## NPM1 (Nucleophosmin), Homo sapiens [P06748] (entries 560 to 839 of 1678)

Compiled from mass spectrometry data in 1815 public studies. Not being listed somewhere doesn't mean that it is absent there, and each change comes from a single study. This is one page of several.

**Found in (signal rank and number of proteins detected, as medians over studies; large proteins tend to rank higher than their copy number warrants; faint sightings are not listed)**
coronary artery smooth muscle cells  #120 of 3600 (2 studies, 110 to 130)
ventricular zone  #100 of 2600 (1 study)
CD8+ T cells  #98 of 2400 (4 studies, 56 to 200)
bronchial epithelial cells (Homo sapiens with Severe acute respiratory syndrome coronavirus 2)  #150 of 5400 (1 study)
cancer-associated fibroblasts  #170 of 6700 (2 studies, 130 to 200)
Hs 578T cells  #150 of 5600 (2 studies, 79 to 230)
KARPAS-45 cells  #120 of 3400 (1 study)
maternal-fetal contact region  #72 of 1200 (1 study)
HFFF2 cells (Homo sapiens with Human betaherpesvirus 5)  #170 of 6800 (1 study)
iPSC-derived midbrain dopaminergic neurons  #170 of 6800 (2 studies, 140 to 210)
CCRF-CEM cells  #130 of 3600 (1 study)
HCC38 cells  #66 of 960 (1 study)
bronchial epithelial cells (Homo sapiens with Severe acute respiratory syndrome-related coronavirus)  #160 of 5400 (1 study)
U-87 MG cells  #150 of 5200 (4 studies, 37 to 270)
oral squamous cell carcinoma tissue  #88 of 1700 (1 study)
cortical plate  #110 of 2600 (1 study)
pelvis bone marrow  #160 of 5500 (1 study)
teratoma  #130 of 3400 (1 study)
KURAMOCHI cells  #150 of 5100 (1 study)
fibroblasts  #160 of 5700 (6 studies, 15 to 460)
NIH:OVCAR-3 cells  #150 of 4900 (1 study)
mature monocyte-derived dendritic cells (Homo sapiens with human herpesvirus 2)  #140 of 3800 (1 study)
low-density neutrophils  #120 of 3200 (1 study)
cholangiocytes  #190 of 7500 (1 study)
MSTO-211H spheroids  #42 of 360 (1 study)
WI-38 cells  #110 of 2500 (1 study)
tumor-associated macrophages  #150 of 4700 (2 studies, 9 to 300)
mature monocyte-derived dendritic cells (Homo sapiens with human herpesvirus 1)  #140 of 3800 (1 study)
skin tumor  #130 of 3500 (2 studies, 130 to 140)
induced neurons  #170 of 5900 (5 studies, 43 to 270)
3D bone model  #130 of 3300 (1 study)
bladder cancer cell lines  #160 of 4900 (1 study)
myoblasts  #120 of 2700 (2 studies, 100 to 140)
skin fibroblasts  #150 of 3900 (10 studies, middle half 130 to 270)
lymph node  #100 of 2000 (1 study)
prostate cancer organoids  #200 of 7100 (1 study)
brain microvascular endothelial cells  #170 of 4900 (5 studies, 65 to 190)
MKN45 cells  #120 of 2400 (1 study)
skull  #160 of 4200 (2 studies, 69 to 240)
liver metastasis  #200 of 7000 (1 study)
HFFF-TERT fibroblasts (Homo sapiens with human cytomegalovirus)  #180 of 5800 (1 study)
SGBS preadipocytes  #120 of 2600 (1 study)
pheochromocytoma cells  #150 of 3600 (1 study)
bile duct  #130 of 2800 (2 studies, 86 to 170)
iPSC-derived cortical neurons  #180 of 5500 (2 studies, 71 to 290)
3D intestinal model (Homo sapiens with Entamoeba histolytica)  #88 of 1200 (1 study)
liver microtissues  #91 of 1300 (1 study)
epidermis of skin equivalent  #150 of 3700 (1 study)
conventional CD4+ T cells  #140 of 3000 (1 study)
LOUCY cells  #150 of 3600 (1 study)
hepatic progenitor cells  #150 of 3400 (1 study)
coronary artery endothelial cells  #160 of 3900 (4 studies, 45 to 1200)
H1299 cells  #220 of 7300 (3 studies, 95 to 240)
endometrial organoids  #84 of 1100 (1 study)
EA.hy926 cells  #230 of 7900 (2 studies, 35 to 430)
monocyte-derived mature dendritic cells (Homo sapiens with Human alphaherpesvirus 1)  #160 of 3900 (1 study)
UPMM2 cells  #140 of 3000 (1 study)
medulloblastoma  #230 of 7700 (2 studies, 42 to 420)
UM-UC-3 cells  #170 of 4100 (2 studies, 22 to 320)
NCI-H292 cells  #120 of 2000 (1 study)
dental pulp stem cells  #180 of 4400 (1 study)
peripheral blood leukocytes  #170 of 4100 (1 study)
skin mast cells  #150 of 2900 (1 study)
exocrine pancreas parenchyma  #140 of 2500 (1 study)
neural retina  #78 of 810 (1 study)
colorectal adenoma  #200 of 5200 (2 studies, 170 to 220)
C-33 A cells  #100 of 1400 (1 study)
prostate  #140 of 2500 (5 studies, 110 to 650)
monocytes  #150 of 2900 (4 studies, 92 to 250)
circulating osteoprogenitor cells  #150 of 2900 (1 study)
synovial membrane  #240 of 7000 (1 study)
astrocytes  #180 of 4000 (3 studies, 30 to 230)
lymphoblastoid cells  #170 of 3600 (2 studies, 110 to 230)
mature monocyte-derived dendritic cells  #180 of 3800 (1 study)
exocrine pancreas  #220 of 5800 (2 studies, 50 to 390)
DU145 cells  #230 of 6200 (2 studies, 75 to 380)
hepatocyte-like cells  #170 of 3300 (1 study)
organotypic epidermis  #240 of 6700 (1 study)
bone marrow mesenchymal stem cells  #180 of 4000 (3 studies, 76 to 270)
intermediate monocytes  #190 of 4100 (1 study)
bone marrow stromal stem cells  #180 of 3700 (1 study)
osteoblasts  #250 of 7100 (1 study)
pancreatic islets  #200 of 4700 (3 studies, 77 to 430)
breast tumor  #170 of 3200 (9 studies, middle half 110 to 340)
skeletal muscle myotubes  #180 of 3400 (2 studies, 67 to 280)
paraganglioma  #180 of 3500 (1 study)
CD3+ T cells  #170 of 3100 (1 study)
endometrial stromal cells  #110 of 1300 (1 study)
dentate gyrus  #210 of 4900 (1 study)
monocyte-derived mature dendritic cells (Homo sapiens with Human alphaherpesvirus 2)  #190 of 3900 (1 study)
mammary epithelial and breast cancer cell lines  #200 of 4300 (1 study)
THP-1 macrophages (Homo sapiens with Vaccinia virus)  #270 of 7200 (1 study)
OSU-CLL cells  #91 of 840 (1 study)
ileum  #190 of 3500 (1 study)
cortical neurons  #150 of 2200 (1 study)
esophageal epithelium  #160 of 2500 (1 study)
white blood cells  #150 of 2100 (2 studies, 85 to 210)
colon  #170 of 2700 (11 studies, middle half 130 to 340)
SNU-475 cells  #100 of 1000 (1 study)
jejunal enteroids  #270 of 6700 (1 study)
chorionic villus  #86 of 680 (1 study)
stratum corneum  #200 of 3500 (1 study)
placenta  #140 of 1600 (3 studies, 97 to 680)
BxPC-3 cells  #180 of 2800 (4 studies, 50 to 260)
melanoma  #290 of 7300 (3 studies, 150 to 360)
hCMEC/D3 cells  #250 of 5500 (2 studies, 44 to 460)
induced hepatocytes  #260 of 5900 (1 study)
skin-derived mast cells  #220 of 4100 (1 study)
colon submucosa/wall  #190 of 3000 (1 study)
pancreatic tumor  #250 of 5100 (4 studies, 74 to 400)
amnion  #160 of 2100 (1 study)
HFFF2 cells  #290 of 6700 (1 study)
COR-L24 cells  #330 of 8500 (1 study)
gastric tumor tissue immune cells  #140 of 1600 (1 study)
placental villi (Homo sapiens with Zika virus)  #200 of 3200 (1 study)
olfactory mucosa  #210 of 3300 (1 study)
menstrual blood-derived mesenchymal stem cells  #130 of 1300 (1 study)
brown adipocytes  #200 of 3100 (1 study)
monocyte-derived mature dendritic cells  #220 of 3900 (1 study)
cardiac microtissue  #210 of 3300 (1 study)
regulatory T cells  #200 of 3100 (1 study)
HaCaT cells (Homo sapiens with Human alphaherpesvirus 1)  #280 of 5800 (1 study)
outer foreskin  #91 of 600 (1 study)
lentoid bodies  #350 of 8700 (1 study)
tonsil  #220 of 3600 (2 studies, 86 to 360)
iPSC-derived dopaminergic neurons  #350 of 8800 (1 study)
urothelial tumor cells  #230 of 3700 (1 study)
myospheres  #190 of 2500 (1 study)
esophagus  #220 of 3400 (5 studies, 59 to 400)
NCM460 cells  #140 of 1300 (1 study)
HepaRG cells  #180 of 2200 (3 studies, 86 to 190)
monocyte-derived macrophages  #240 of 3900 (10 studies, middle half 130 to 500)
lung  #220 of 3100 (11 studies, middle half 130 to 320)
endothelial cells  #200 of 2700 (2 studies, 130 to 280)
meibomian gland carcinoma cells  #240 of 3800 (1 study)
distal colon  #160 of 1600 (1 study)
hepatocyte spheroids  #220 of 3200 (3 studies, 170 to 330)
gingiva  #150 of 1400 (1 study)
glioblastoma  #230 of 3400 (8 studies, middle half 130 to 400)
cortex-derived Silk-Ovarioids  #96 of 580 (1 study)
ReN-derived astrocytes  #200 of 2300 (1 study)
inner foreskin  #99 of 580 (1 study)
medulla-derived Silk-Ovarioids  #99 of 580 (1 study)
spleen  #240 of 3200 (1 study)
podocytes  #220 of 2700 (2 studies, 110 to 320)
VM-Cub-1 cells  #210 of 2400 (1 study)
ascending colon  #200 of 2300 (1 study)
colon mucosa  #260 of 3700 (4 studies, 210 to 530)
lung tumor  #290 of 4700 (5 studies, 91 to 550)
pancreatic stroma  #190 of 2000 (1 study)
SiHa cells  #160 of 1400 (1 study)
placental villi  #240 of 3200 (1 study)
hippocampal graft (Homo sapiens with Mus musculus)  #380 of 7600 (1 study)
proximal colon  #170 of 1600 (1 study)
skull bone marrow  #290 of 4300 (1 study)
Flp-In T-REx 293 cells  #410 of 8300 (1 study)
kidney cortex  #310 of 4600 (2 studies, 230 to 380)
iPSC-derived macrophages  #300 of 4500 (4 studies, 63 to 810)
ovary  #270 of 3600 (2 studies, 140 to 400)
pancreatic tumor epithelium  #260 of 3200 (1 study)
urothelial tumoroids  #290 of 3800 (1 study)
thyroid gland  #300 of 4000 (3 studies, 210 to 460)
liver spheroids  #290 of 3700 (2 studies, 190 to 380)
stool microbiome (microbial community with Homo sapiens)  #130 of 720 (1 study)
high-grade glioma  #280 of 3500 (2 studies, 260 to 300)
colon goblet cells  #390 of 6800 (1 study)
jejunal enterocytes  #370 of 6200 (1 study)
monocyte-derived dendritic cells  #220 of 2100 (1 study)
Purkinje cells  #280 of 3400 (1 study)
craniopharyngioma  #290 of 3600 (1 study)
kidney tubulointerstitium  #400 of 6800 (1 study)
RT-112 cells  #240 of 2600 (2 studies, 130 to 360)
OE19 cells  #280 of 3200 (1 study)
nasal mucosa  #240 of 2400 (2 studies, 150 to 330)
bone marrow stromal cells  #260 of 2800 (2 studies, 170 to 340)
medulloblastoma tumor  #440 of 8300 (1 study)
adrenal medulla  #240 of 2400 (1 study)
neutrophils  #260 of 2900 (5 studies, 170 to 1100)
pleura  #370 of 5500 (1 study)
mitral valve  #210 of 1900 (2 studies, 120 to 300)
sweat  #150 of 920 (2 studies)
articular cartilage  #310 of 3800 (2 studies, 190 to 430)
testis  #310 of 3900 (2 studies, 250 to 370)
oral squamous cell carcinoma  #340 of 4600 (1 study)
decidua  #220 of 1900 (1 study)
skin  #220 of 1800 (17 studies, middle half 160 to 290)
monocytes (Homo sapiens with Zika virus)  #270 of 2800 (1 study)
HFE145 cells  #250 of 2400 (1 study)
upper respiratory tract swabs (Homo sapiens with Severe acute respiratory syndrome coronavirus 2)  #180 of 1200 (1 study)
iPSC-derived microglia  #360 of 4800 (4 studies, 190 to 890)
melanoma tumor  #280 of 2700 (1 study)
HFF cells infected with parasites (Toxoplasma gondii with Homo sapiens)  #340 of 4000 (1 study)
OCI-Ly1 cells  #470 of 7900 (1 study)
urinary bladder  #300 of 3100 (2 studies, 230 to 360)
2-cell embryo  #420 of 6100 (1 study)
tumor interstitial fluid  #210 of 1400 (2 studies, 170 to 240)
hepatocytes  #340 of 3500 (7 studies, 260 to 420)
terminal ileum  #220 of 1500 (1 study)
nasal secretions  #210 of 1400 (1 study)
thyroid  #260 of 1900 (3 studies, 180 to 360)
NCI-H660 cells  #580 of 9500 (1 study)
HCA2 fibroblasts  #270 of 2000 (1 study)
pancreas  #370 of 3600 (6 studies, 290 to 840)
dental calculus (microbial community with Homo sapiens)  #62 of 100 (1 study)
epidermis  #270 of 1900 (5 studies, 77 to 300)
kidney stone  #130 of 400 (1 study)
gastric tumor tissue  #250 of 1500 (1 study)
HBLAK cells  #320 of 2400 (1 study)
retina  #410 of 4100 (2 studies, 280 to 540)
visceral adipose tissue  #310 of 2300 (3 studies, 270 to 510)
internal thoracic artery endothelial cells  #360 of 3000 (1 study)
mammary gland  #200 of 950 (1 study)
thoracic aorta  #540 of 6800 (1 study)
primary hepatocytes  #460 of 4900 (3 studies, 450 to 480)
Tig120 fibroblasts  #390 of 3500 (1 study)
neuroepithelial stem cells  #380 of 3200 (1 study)
breast  #320 of 2300 (6 studies, 130 to 520)
glomeruli  #420 of 3800 (2 studies, 240 to 600)
middle temporal gyrus  #380 of 3200 (1 study)
medial ganglionic eminence  #190 of 760 (1 study)
sonicate fluid  #300 of 1900 (2 studies, 260 to 330)
muscle-tendon tissue  #380 of 3000 (1 study)
RD cells (Homo sapiens with Enterovirus A71)  #350 of 2600 (1 study)
intestinal organoids  #240 of 1200 (2 studies, 77 to 400)
sensorimotor cortex  #390 of 3200 (1 study)
bronchoalveolar lavage fluid (Homo sapiens with Severe acute respiratory syndrome coronavirus 2)  #190 of 720 (1 study)
motor cortex  #380 of 3000 (1 study)
bone marrow-derived mesenchymal stromal cells  #180 of 650 (1 study)
uterine fluid  #350 of 2400 (1 study)
cerebral cortex  #490 of 4600 (6 studies, 230 to 1800)
sputum  #310 of 1800 (3 studies, 240 to 770)
coronary artery  #220 of 880 (1 study)
striatum  #210 of 840 (1 study)
germinal vesicle oocytes  #580 of 6000 (1 study)
blood neutrophils  #440 of 3500 (10 studies, middle half 340 to 480)
cervical squamous cell carcinoma cells  #590 of 6300 (1 study)
dorsolateral prefrontal cortex  #400 of 2800 (1 study)
liver  #510 of 4700 (20 studies, middle half 350 to 610)
outer annulus fibrosus  #300 of 1500 (1 study)
jejunal mucosa  #620 of 6400 (1 study)
RC-K8 cells  #700 of 7800 (1 study)
cultured adipocytes  #620 of 6000 (1 study)
placenta barrier model  #670 of 7000 (1 study)
lung adenocarcinoma cells  #610 of 5600 (3 studies, 370 to 3200)
gingival fibroblasts (Homo sapiens with Human alphaherpesvirus 1)  #590 of 5200 (1 study)
brain  #560 of 4700 (5 studies, 250 to 1800)
myocardium  #440 of 2800 (1 study)
adipocytes  #510 of 3700 (2 studies, 440 to 580)
NUGC-4 cells  #410 of 2300 (1 study)
subcutaneous adipose tissue  #470 of 3100 (4 studies, 380 to 2500)
metastatic tumor  #390 of 2100 (1 study)
thrombus  #410 of 2300 (1 study)
ileal surface epithelium  #280 of 1100 (1 study)
vertebral bone  #160 of 360 (1 study)
interventricular septum  #640 of 5400 (1 study)
epiretinal membrane  #300 of 1200 (1 study)
kidney  #460 of 2700 (10 studies, middle half 230 to 560)
right atrium  #640 of 5200 (2 studies)
adrenal gland  #720 of 6300 (3 studies, 170 to 840)
B-ALL cells  #390 of 1800 (1 study)
lateral ganglionic eminence  #250 of 770 (1 study)
uterosacral ligament  #270 of 870 (1 study)
cerebellum  #580 of 3700 (5 studies, 480 to 870)
left atrium  #690 of 5300 (1 study)
skeletal muscle interstitial fluid  #190 of 380 (1 study)
cerebellar white matter  #290 of 890 (1 study)
femoral artery  #580 of 3600 (1 study)
dermis  #460 of 2300 (3 studies, 250 to 670)
BJ fibroblasts  #480 of 2500 (1 study)
left ventricle  #690 of 5000 (5 studies, 580 to 980)
small intestine epithelium  #290 of 890 (1 study)
intestinal organoid monolayers (Homo sapiens with microbial community)  #780 of 6300 (1 study)
macrophages  #590 of 3600 (2 studies, 520 to 670)
hippocampus  #640 of 4100 (4 studies, 420 to 2300)
premotor cortex  #610 of 3700 (1 study)
chorionic villi  #340 of 1100 (2 studies, 290 to 400)
duodenum  #370 of 1300 (2 studies, 290 to 460)
glomerulus  #420 of 1600 (6 studies, 320 to 610)
breast lobules  #320 of 900 (1 study)
kidney tubules  #750 of 5000 (1 study)